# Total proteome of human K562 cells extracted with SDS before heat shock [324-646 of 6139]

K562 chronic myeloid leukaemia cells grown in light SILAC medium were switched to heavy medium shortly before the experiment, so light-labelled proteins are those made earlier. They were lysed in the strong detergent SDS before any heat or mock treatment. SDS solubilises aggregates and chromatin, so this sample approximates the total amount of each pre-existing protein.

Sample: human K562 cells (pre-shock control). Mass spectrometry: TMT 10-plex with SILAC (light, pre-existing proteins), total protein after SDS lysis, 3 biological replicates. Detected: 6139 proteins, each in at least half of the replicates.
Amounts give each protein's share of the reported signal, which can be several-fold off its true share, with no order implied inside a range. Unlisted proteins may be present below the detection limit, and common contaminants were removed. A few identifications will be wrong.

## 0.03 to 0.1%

| gene | accession | description |
| --- | --- | --- |
| ABCF2 | Q9UG63 | ATP-binding cassette sub-family F member 2 |
| ACAT1 | P24752 | Acetyl-CoA acetyltransferase, mitochondrial |
| AFG3L2 | Q9Y4W6 | Mitochondrial inner membrane m-AAA protease component AFG3L2 |
| AHCY | P23526 | Adenosylhomocysteinase |
| AHSA1 | O95433 | Activator of 90 kDa heat shock protein ATPase homolog 1 |
| AIFM1 | O95831 | Apoptosis-inducing factor 1, mitochondrial |
| AIMP1 | Q12904 | Aminoacyl tRNA synthase complex-interacting multifunctional protein 1 |
| AIMP2 | Q13155 | Aminoacyl tRNA synthase complex-interacting multifunctional protein 2 |
| AKR1A1 | P14550 | Aldo-keto reductase family 1 member A1 |
| ALDH1A2 | O94788 | Retinal dehydrogenase 2 |
| ANP32A | H0YN26 | Acidic leucine-rich nuclear phosphoprotein 32 family member A |
| ANP32B | Q92688 | Acidic leucine-rich nuclear phosphoprotein 32 family member B |
| ANXA11 | P50995 | Annexin A11 |
| ANXA5 | P08758 | Annexin A5 |
| ANXA7 | P20073 | Annexin A7 |
| AP1G1 | O43747 | AP-1 complex subunit gamma-1 |
| AP2A1 | O95782 | AP-2 complex subunit alpha-1 |
| AP2B1 | P63010 | AP-2 complex subunit beta |
| AP3D1 | O14617 | AP-3 complex subunit delta-1 |
| API5 | Q9BZZ5 | Apoptosis inhibitor 5 |
| ARCN1 | B0YIW6 | Archain 1, isoform CRA_a |
| ARHGDIA | P52565 | Rho GDP-dissociation inhibitor 1 |
| ARHGEF2 | Q92974 | Rho guanine nucleotide exchange factor 2 |
| ATP6V1A | P38606 | V-type proton ATPase catalytic subunit A |
| ATP6V1B2 | P21281 | V-type proton ATPase subunit B, brain isoform |
| ATXN2L | Q8WWM7 | Ataxin-2-like protein |
| BCAP31 | P51572 | B-cell receptor-associated protein 31 |
| BMS1 | Q14692 | Ribosome biogenesis protein BMS1 homolog |
| BTK | Q06187 | Tyrosine-protein kinase BTK |
| BUB3 | O43684 | Mitotic checkpoint protein BUB3 |
| CAPN1 | P07384 | Calpain-1 catalytic subunit |
| CAPRIN1 | Q14444 | Caprin-1 |
| CAPZB | P47756 | F-actin-capping protein subunit beta |
| CARS1 | P49589 | Cysteine--tRNA ligase, cytoplasmic |
| CAT | P04040 | Catalase |
| CCAR2 | Q8N163 | Cell cycle and apoptosis regulator protein 2 |
| CD2AP | Q9Y5K6 | CD2-associated protein |
| CDC5L | Q99459 | Cell division cycle 5-like protein |
| CDC73 | Q6P1J9 | Parafibromin |
| CDK1 | A0A024QZP7 | Cell division cycle 2, G1 to S and G2 to M, isoform CRA_a |
| CEBPZ | A0A087X1N2 | CCAAT/enhancer-binding protein zeta |
| CHCHD3 | C9JRZ6 | MICOS complex subunit |
| CHORDC1 | Q9UHD1 | Cysteine and histidine-rich domain-containing protein 1 |
| CLUH | I3L2B0 | Clustered mitochondria protein homolog |
| CNOT1 | A5YKK6 | CCR4-NOT transcription complex subunit 1 |
| COPB2 | P35606 | Coatomer subunit beta' |
| COPS2 | P61201 | COP9 signalosome complex subunit 2 |
| CORO1C | Q9ULV4 | Coronin-1C |
| CTTN | Q14247 | Src substrate cortactin |
| CUL1 | Q13616 | Cullin-1 |
| CUL3 | Q13618 | Cullin-3 |
| DARS2 | Q6PI48 | Aspartate--tRNA ligase, mitochondrial |
| DCTN2 | Q13561 | Dynactin subunit 2 |
| DDX17 | Q92841 | Probable ATP-dependent RNA helicase DDX17 |
| DDX27 | Q96GQ7 | Probable ATP-dependent RNA helicase DDX27 |
| DDX3X | A0A0D9SF53 | ATP-dependent RNA helicase DDX3X |
| DDX54 | Q8TDD1 | ATP-dependent RNA helicase DDX54 |
| DHX30 | Q7L2E3 | ATP-dependent RNA helicase DHX30 |
| DLAT | P10515 | Dihydrolipoyllysine-residue acetyltransferase component of pyruvate dehydrogenase complex, mitochondrial |
| DLD | P09622 | Dihydrolipoyl dehydrogenase, mitochondrial |
| DNAJA1 | P31689 | DnaJ homolog subfamily A member 1 |
| DNAJC2 | Q99543 | DnaJ homolog subfamily C member 2 |
| DNAJC8 | O75937 | DnaJ homolog subfamily C member 8 |
| DOCK11 | A6NIW2 | Dedicator of cytokinesis protein 11 |
| DUT | H0YMP1 | Deoxyuridine 5'-triphosphate nucleotidohydrolase, mitochondrial |
| EDC4 | Q6P2E9 | Enhancer of mRNA-decapping protein 4 |
| EEA1 | Q15075 | Early endosome antigen 1 |
| EEF1D | E9PRY8 | Elongation factor 1-delta |
| EHD1 | A0A024R571 | EH domain-containing protein 1 |
| EIF2S1 | P05198 | Eukaryotic translation initiation factor 2 subunit 1 |
| EIF2S2 | P20042 | Eukaryotic translation initiation factor 2 subunit 2 |
| EIF2S3 | P41091 | Eukaryotic translation initiation factor 2 subunit 3 |
| EIF3B | P55884 | Eukaryotic translation initiation factor 3 subunit B |
| EIF3E | P60228 | Eukaryotic translation initiation factor 3 subunit E |
| EIF3H | A0A087WZK9 | Eukaryotic translation initiation factor 3 subunit H |
| EIF3I | Q13347 | Eukaryotic translation initiation factor 3 subunit I |
| EIF4A3 | P38919 | Eukaryotic initiation factor 4A-III |
| EIF4H | Q15056 | Eukaryotic translation initiation factor 4H |
| EIF5 | P55010 | Eukaryotic translation initiation factor 5 |
| EIF5A | I3L397 | Eukaryotic translation initiation factor 5A |
| ELAVL1 | Q15717 | ELAV-like protein 1 |
| ELOB | Q15370 | Elongin-B |
| EPB41 | P11171 | Protein 4.1 |
| ERP29 | P30040 | Endoplasmic reticulum resident protein 29 |
| ETF1 | P62495 | Eukaryotic peptide chain release factor subunit 1 |
| ETFB | P38117 | Electron transfer flavoprotein subunit beta |
| FAF1 | Q9UNN5 | FAS-associated factor 1 |
| FBL | P22087 | rRNA 2'-O-methyltransferase fibrillarin |
| FHOD1 | Q9Y613 | FH1/FH2 domain-containing protein 1 |
| FKBP5 | Q13451 | Peptidyl-prolyl cis-trans isomerase FKBP5 |
| FLOT2 | E7EMK3 | Flotillin-2 |
| FTSJ3 | Q8IY81 | pre-rRNA 2'-O-ribose RNA methyltransferase FTSJ3 |
| FUBP3 | Q96I24 | Far upstream element-binding protein 3 |
| GANAB | Q14697 | Neutral alpha-glucosidase AB |
| GAPVD1 | Q14C86 | GTPase-activating protein and VPS9 domain-containing protein 1 |
| GFM1 | Q96RP9 | Elongation factor G, mitochondrial |
| GFPT1 | Q06210 | Glutamine--fructose-6-phosphate aminotransferase [isomerizing] 1 |
| GPI | P06744 | Glucose-6-phosphate isomerase |
| GSS | P48637 | Glutathione synthetase |
| GSTO1 | P78417 | Glutathione S-transferase omega-1 |
| GTPBP4 | Q9BZE4 | GTP-binding protein 4 |
| H1-4 | P10412 | Histone H1.4 |
| H1-5 | P16401 | Histone H1.5 |
| HADHB | P55084 | Trifunctional enzyme subunit beta, mitochondrial |
| HARS1 | P12081 | Histidine--tRNA ligase, cytoplasmic |
| HAT1 | O14929 | Histone acetyltransferase type B catalytic subunit |
| HBS1L | Q9Y450 | HBS1-like protein |
| HCFC1 | A6NEM2 | Host cell factor 1 |
| HDGF | P51858 | Hepatoma-derived growth factor |
| HEMGN | Q9BXL5 | Hemogen |
| HK1 | P19367 | Hexokinase-1 |
| HK2 | E9PB90 | Hexokinase-2 |
| HMGA1 | P17096 | High mobility group protein HMG-I/HMG-Y |
| HMGB2 | P26583 | High mobility group protein B2 |
| HMGCS1 | Q01581 | Hydroxymethylglutaryl-CoA synthase, cytoplasmic |
| HMMR | O75330 | Hyaluronan mediated motility receptor |
| HNRNPA3 | P51991 | Heterogeneous nuclear ribonucleoprotein A3 |
| HNRNPD | D6RF44 | Heterogeneous nuclear ribonucleoprotein D0 |
| HNRNPDL | A0A087WUK2 | Heterogeneous nuclear ribonucleoprotein D-like |
| HNRNPH3 | P31942 | Heterogeneous nuclear ribonucleoprotein H3 |
| HNRNPL | P14866 | Heterogeneous nuclear ribonucleoprotein L |
| HNRNPUL1 | Q9BUJ2 | Heterogeneous nuclear ribonucleoprotein U-like protein 1 |
| HNRNPUL2 | Q1KMD3 | Heterogeneous nuclear ribonucleoprotein U-like protein 2 |
| HSD17B4 | P51659 | Peroxisomal multifunctional enzyme type 2 |
| HSPA4L | O95757 | Heat shock 70 kDa protein 4L |
| HSPB1 | P04792 | Heat shock protein beta-1 |
| HSPE1 | P61604 | 10 kDa heat shock protein, mitochondrial |
| IARS2 | Q9NSE4 | Isoleucine--tRNA ligase, mitochondrial |
| IDH1 | O75874 | Isocitrate dehydrogenase [NADP] cytoplasmic |
| IDH2 | P48735 | Isocitrate dehydrogenase [NADP], mitochondrial |
| IPO5 | O00410 | Importin-5 |
| IPO7 | O95373 | Importin-7 |
| KHDRBS1 | Q07666 | KH domain-containing, RNA-binding, signal transduction-associated protein 1 |
| KIAA0368 | J3KN16 | Proteasome-associated protein ECM29 homolog |
| KIF11 | P52732 | Kinesin-like protein KIF11 |
| KIF15 | Q9NS87 | Kinesin-like protein KIF15 |
| KIF2C | Q99661 | Kinesin-like protein KIF2C |
| KNTC1 | P50748 | Kinetochore-associated protein 1 |
| KPNA2 | P52292 | Importin subunit alpha-1 |
| LAP3 | P28838 | Cytosol aminopeptidase |
| LGALS1 | P09382 | Galectin-1 |
| LIG1 | P18858 | DNA ligase 1 |
| LIG3 | P49916 | DNA ligase 3 |
| LRBA | P50851 | Lipopolysaccharide-responsive and beige-like anchor protein |
| LRRC47 | Q8N1G4 | Leucine-rich repeat-containing protein 47 |
| LRRC59 | Q96AG4 | Leucine-rich repeat-containing protein 59 |
| LYAR | Q9NX58 | Cell growth-regulating nucleolar protein |
| MACROH2A1 | O75367 | Core histone macro-H2A.1 |
| MAP1A | E9PGC8 | Microtubule-associated protein 1A |
| MAPK1 | P28482 | Mitogen-activated protein kinase 1 |
| MIA3 | Q5JRA6 | Transport and Golgi organization protein 1 homolog |
| MOV10 | Q9HCE1 | Helicase MOV-10 |
| MPHOSPH10 | O00566 | U3 small nucleolar ribonucleoprotein protein MPP10 |
| MTA2 | O94776 | Metastasis-associated protein MTA2 |
| MTHFD1L | B7ZM99 | MTHFD1L protein |
| MYBBP1A | Q9BQG0 | Myb-binding protein 1A |
| MYO18A | A0A0D9SFK2 | Unconventional myosin-XVIIIa |
| NAMPT | P43490 | Nicotinamide phosphoribosyltransferase |
| NARS | K7ENF0 | Asparagine--tRNA ligase, cytoplasmic |
| NIFK | Q9BYG3 | MKI67 FHA domain-interacting nucleolar phosphoprotein |
| NKRF | O15226 | NF-kappa-B-repressing factor |
| NNT | Q13423 | NAD(P) transhydrogenase, mitochondrial |
| NPEPPS | E9PLK3 | Puromycin-sensitive aminopeptidase |
| NSF | I3L0N3 | Vesicle-fusing ATPase |
| NUP153 | P49790 | Nuclear pore complex protein Nup153 |
| NUP160 | Q12769 | Nuclear pore complex protein Nup160 |
| NUP98 | P52948 | Nuclear pore complex protein Nup98-Nup96 |
| OAT | P04181 | Ornithine aminotransferase, mitochondrial |
| OPA1 | O60313 | Dynamin-like GTPase OPA1, mitochondrial |
| PAICS | E9PBS1 | Multifunctional protein ADE2 |
| PAK2 | Q13177 | Serine/threonine-protein kinase PAK 2 |
| PARK7 | K7ELW0 | Protein deglycase DJ-1 |
| PCM1 | Q15154 | Pericentriolar material 1 protein |
| PCNA | P12004 | Proliferating cell nuclear antigen |
| PDAP1 | Q13442 | 28 kDa heat- and acid-stable phosphoprotein |
| PDCD11 | Q14690 | Protein RRP5 homolog |
| PDIA6 | Q15084 | Protein disulfide-isomerase A6 |
| PDS5A | Q29RF7 | Sister chromatid cohesion protein PDS5 homolog A |
| PDS5B | Q9NTI5 | Sister chromatid cohesion protein PDS5 homolog B |
| PFAS | O15067 | Phosphoribosylformylglycinamidine synthase |
| PGM2 | Q96G03 | Phosphopentomutase |
| PHB1 | P35232 | Prohibitin 1 |
| PHGDH | O43175 | D-3-phosphoglycerate dehydrogenase |
| PLIN3 | O60664 | Perilipin-3 |
| PNN | Q9H307 | Pinin |
| POLR2B | C9J2Y9 | DNA-directed RNA polymerase subunit beta |
| PPID | Q08752 | Peptidyl-prolyl cis-trans isomerase D |
| PPP1R12A | O14974 | Protein phosphatase 1 regulatory subunit 12A |
| PPP2R1A | P30153 | Serine/threonine-protein phosphatase 2A 65 kDa regulatory subunit A alpha isoform |
| PRMT5 | O14744 | Protein arginine N-methyltransferase 5 |
| PRP4K | Q13523 | Serine/threonine-protein kinase PRP4 homolog |
| PRPF19 | Q9UMS4 | Pre-mRNA-processing factor 19 |
| PRPF40A | O75400 | Pre-mRNA-processing factor 40 homolog A |
| PRPF6 | O94906 | Pre-mRNA-processing factor 6 |
| PSAT1 | Q9Y617 | Phosphoserine aminotransferase |
| PSIP1 | O75475 | PC4 and SFRS1-interacting protein |
| PSMA1 | P25786 | Proteasome subunit alpha type-1 |
| PSMA4 | P25789 | Proteasome subunit alpha type-4 |
| PSMA5 | P28066 | Proteasome subunit alpha type-5 |
| PSMA6 | P60900 | Proteasome subunit alpha type-6 |
| PSMC3 | P17980 | 26S proteasome regulatory subunit 6A |
| PSMC6 | A0A087X2I1 | 26S protease regulatory subunit 10B |
| PSMD12 | O00232 | 26S proteasome non-ATPase regulatory subunit 12 |
| PSMD13 | Q9UNM6 | 26S proteasome non-ATPase regulatory subunit 13 |
| PSMD6 | Q15008 | 26S proteasome non-ATPase regulatory subunit 6 |
| PSME1 | Q06323 | Proteasome activator complex subunit 1 |
| PUM3 | Q15397 | Pumilio homolog 3 |
| QARS1 | P47897 | Glutamine--tRNA ligase |
| RAB3GAP2 | Q9H2M9 | Rab3 GTPase-activating protein non-catalytic subunit |
| RACK1 | P63244 | Small ribosomal subunit protein RACK1 |
| RALY | Q5QPL9 | RNA-binding protein Raly |
| RANGAP1 | P46060 | Ran GTPase-activating protein 1 |
| RBBP6 | Q7Z6E9 | E3 ubiquitin-protein ligase RBBP6 |
| RBM14 | Q96PK6 | RNA-binding protein 14 |
| RBMX | P38159 | RNA-binding motif protein, X chromosome |
| RCC2 | Q9P258 | Protein RCC2 |
| RFC4 | P35249 | Replication factor C subunit 4 |
| RNF20 | Q5VTR2 | E3 ubiquitin-protein ligase BRE1A |
| RNH1 | P13489 | Ribonuclease inhibitor |
| RO60 | P10155 | RNA-binding protein RO60 |
| ROCK2 | O75116 | Rho-associated protein kinase 2 |
| RPAP3 | Q9H6T3 | RNA polymerase II-associated protein 3 |
| RPL10A | P62906 | Large ribosomal subunit protein uL1 |
| RPL13 | P26373 | Large ribosomal subunit protein eL13 |
| RPL17 | A0A087WXM6 | 60S ribosomal protein L17 |
| RPL18 | G3V203 | 60S ribosomal protein L18 |
| RPL18A | Q02543 | Large ribosomal subunit protein eL20 |
| RPL27A | P46776 | Large ribosomal subunit protein uL15 |
| RPL34 | P49207 | Large ribosomal subunit protein eL34 |
| RPL35A | P18077 | Large ribosomal subunit protein eL33 |
| RPL8 | P62917 | Large ribosomal subunit protein uL2 |
| RPL9 | P32969 | Large ribosomal subunit protein uL6 |
| RPN2 | P04844 | Dolichyl-diphosphooligosaccharide--protein glycosyltransferase subunit 2 |
| RPS10 | P46783 | Small ribosomal subunit protein eS10 |
| RPS13 | P62277 | Small ribosomal subunit protein uS15 |
| RPS18 | P62269 | Small ribosomal subunit protein uS13 |
| RPS24 | A0A087WUS0 | 40S ribosomal protein S24 |
| RPS26 | P62854 | Small ribosomal subunit protein eS26 |
| RPS7 | P62081 | Small ribosomal subunit protein eS7 |
| RPSA | A0A0C4DG17 | 40S ribosomal protein SA |
| RRM1 | P23921 | Ribonucleoside-diphosphate reductase large subunit |
| RRP12 | Q5JTH9 | RRP12-like protein |
| RTRAF | Q9Y224 | RNA transcription, translation and transport factor protein |
| RUVBL1 | Q9Y265 | RuvB-like 1 |
| SAFB | Q15424 | Scaffold attachment factor B1 |
| SAP18 | O00422 | Histone deacetylase complex subunit SAP18 |
| SART3 | F8VV04 | Squamous cell carcinoma antigen recognized by T-cells 3 |
| SBDS | A0A087X020 | Ribosome maturation protein SBDS |
| SCAF11 | F8VXG7 | Protein SCAF11 |
| SDHA | P31040 | Succinate dehydrogenase [ubiquinone] flavoprotein subunit, mitochondrial |
| SEC24C | P53992 | Protein transport protein Sec24C |
| SEC31A | D6REX3 | Protein transport protein Sec31A |
| SERPINH1 | P50454 | Serpin H1 |
| SF3A3 | Q12874 | Splicing factor 3A subunit 3 |
| SHMT2 | P34897 | Serine hydroxymethyltransferase, mitochondrial |
| SLC25A3 | Q00325 | Solute carrier family 25 member 3 |
| SLTM | Q9NWH9 | SAFB-like transcription modulator |
| SMARCA4 | P51532 | SWI/SNF-related matrix-associated actin-dependent regulator of chromatin subfamily A member 4 |
| SNRPA1 | P09661 | U2 small nuclear ribonucleoprotein A' |
| SNRPD2 | P62316 | Small nuclear ribonucleoprotein Sm D2 |
| SNW1 | Q13573 | SNW domain-containing protein 1 |
| SON | P18583 | Protein SON |
| SPAG9 | O60271 | C-Jun-amino-terminal kinase-interacting protein 4 |
| SPTB | P11277 | Spectrin beta chain, erythrocytic |
| SRP14 | P37108 | Signal recognition particle 14 kDa protein |
| SRP54 | P61011 | Signal recognition particle subunit SRP54 |
| SRP72 | O76094 | Signal recognition particle subunit SRP72 |
| SRRM2 | Q9UQ35 | Serine/arginine repetitive matrix protein 2 |
| SRSF2 | J3KP15 | Serine/arginine-rich-splicing factor 2 |
| ST13 | P50502 | Hsc70-interacting protein |
| STAT1 | P42224 | Signal transducer and activator of transcription 1-alpha/beta |
| STMN1 | P16949 | Stathmin |
| SUGT1 | Q9Y2Z0 | Protein SGT1 homolog |
| SUPT5H | O00267 | Transcription elongation factor SPT5 |
| SYMPK | Q92797 | Symplekin |
| TACC3 | Q9Y6A5 | Transforming acidic coiled-coil-containing protein 3 |
| TBCA | E5RIW3 | Tubulin-specific chaperone A |
| TBRG4 | Q969Z0 | FAST kinase domain-containing protein 4 |
| TCEA1 | P23193 | Transcription elongation factor A protein 1 |
| TCERG1 | O14776 | Transcription elongation regulator 1 |
| TFAM | Q00059 | Transcription factor A, mitochondrial |
| TFRC | P02786 | Transferrin receptor protein 1 |
| THOP1 | P52888 | Thimet oligopeptidase |
| THUMPD1 | Q9NXG2 | THUMP domain-containing protein 1 |
| TIMM44 | O43615 | Mitochondrial import inner membrane translocase subunit TIM44 |
| TP53BP1 | Q12888 | TP53-binding protein 1 |
| TPM3 | P06753 | Tropomyosin alpha-3 chain |
| TPP2 | P29144 | Tripeptidyl-peptidase 2 |
| TPX2 | Q9ULW0 | Targeting protein for Xklp2 |
| TSR1 | Q2NL82 | Pre-rRNA-processing protein TSR1 homolog |
| TTC27 | Q6P3X3 | Tetratricopeptide repeat protein 27 |
| U2SURP | E7ET15 | U2 snRNP-associated SURP motif-containing protein |
| UAP1 | Q16222 | UDP-N-acetylhexosamine pyrophosphorylase |
| UBA2 | Q9UBT2 | SUMO-activating enzyme subunit 2 |
| UBA6 | A0AVT1 | Ubiquitin-like modifier-activating enzyme 6 |
| UBE3A | Q05086 | Ubiquitin-protein ligase E3A |
| UBR5 | E7EMW7 | E3 ubiquitin-protein ligase UBR5 |
| UBTF | E9PKP7 | Nucleolar transcription factor 1 |
| UNC45A | Q9H3U1 | Protein unc-45 homolog A |
| UPF1 | Q92900 | Regulator of nonsense transcripts 1 |
| UQCRC2 | P22695 | Cytochrome b-c1 complex subunit 2, mitochondrial |
| USP10 | Q14694 | Ubiquitin carboxyl-terminal hydrolase 10 |
| USP14 | P54578 | Ubiquitin carboxyl-terminal hydrolase 14 |
| USP15 | Q9Y4E8 | Ubiquitin carboxyl-terminal hydrolase 15 |
| USP5 | P45974 | Ubiquitin carboxyl-terminal hydrolase 5 |
| UTP14A | Q9BVJ6 | U3 small nucleolar RNA-associated protein 14 homolog A |
| UTP20 | O75691 | Small subunit processome component 20 homolog |
| VAPA | Q9P0L0 | Vesicle-associated membrane protein-associated protein A |
| VASP | P50552 | Vasodilator-stimulated phosphoprotein |
| VBP1 | P61758 | Prefoldin subunit 3 |
| VDAC1 | P21796 | Non-selective voltage-gated ion channel VDAC1 |
| VDAC2 | P45880 | Non-selective voltage-gated ion channel VDAC2 |
| VPS35 | Q96QK1 | Vacuolar protein sorting-associated protein 35 |
| VRK1 | Q99986 | Serine/threonine-protein kinase VRK1 |
| WARS1 | P23381 | Tryptophan--tRNA ligase, cytoplasmic |
| WDR1 | O75083 | WD repeat-containing protein 1 |
| XPO5 | Q9HAV4 | Exportin-5 |
| XPO7 | E7ESC6 | Exportin-7 |
| YWHAG | P61981 | 14-3-3 protein gamma |
| ZC3H11A | E9PQ61 | Zinc finger CCCH domain-containing protein 11A |
| ZC3H18 | E7ERS3 | Zinc finger CCCH domain-containing protein 18 |
| ZC3HAV1 | Q7Z2W4 | Zinc finger CCCH-type antiviral protein 1 |
| ZNF638 | Q14966 | Zinc finger protein 638 |